LD06392p (r2d2), Drosophila melanogaster [Q9VLW8]

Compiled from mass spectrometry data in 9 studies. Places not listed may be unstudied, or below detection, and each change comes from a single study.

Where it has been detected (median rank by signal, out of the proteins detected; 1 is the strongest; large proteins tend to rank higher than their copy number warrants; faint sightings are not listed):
* S2R+ cells  #2600 of 4200 (1 study)
* testis  #3600 of 5700 (1 study)
* prepupa  #4000 of 6900 (1 study)
* head  #3900 of 6200 (2 studies, 3200 to 4600)

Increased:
* dissected guts of adult male Drosophila melanogaster | P. entomophila infection (16 h) vs uninfected | 1.6x (n=5)
* dissected guts of adult female Drosophila melanogaster | P. entomophila infection (16 h) vs uninfected | 1.6x (n=5)
* midguts of w1118 Drosophila melanogaster animals | 0 h RPF vs -4 h RPF | 1.9x (n=4)

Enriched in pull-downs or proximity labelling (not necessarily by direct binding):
* nucleic acid affinity pull-downs from lysates of Drosophila melanogaster S2 cells | poly(I:C) vs poly(C) | 82x (n=4)
* anti-GFP pull-downs from salivary glands of third instar Drosophila melanogaster larvae | MIM-Emerald pull-down vs yw control pull-down | 3.8x (n=4)